Sus scrofa TOP3B (DNA topoisomerase)

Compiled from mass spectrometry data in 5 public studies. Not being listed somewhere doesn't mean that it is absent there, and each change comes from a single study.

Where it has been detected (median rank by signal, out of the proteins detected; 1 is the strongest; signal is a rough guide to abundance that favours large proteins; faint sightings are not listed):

- right ventricle [no. 1200 of 5000 (1 study)]
- left ventricle [no. 1400 of 5000 (1 study)]
- right atrium [no. 1400 of 5200 (1 study)]
- left atrium [no. 1500 of 5200 (1 study)]
- granulosa cells [no. 1700 of 4300 (1 study)]
- pancreas [no. 3300 of 6500 (2 studies, 3100 to 3500)]
- pancreatic ductal organoids [no. 4000 of 8300 (1 study)]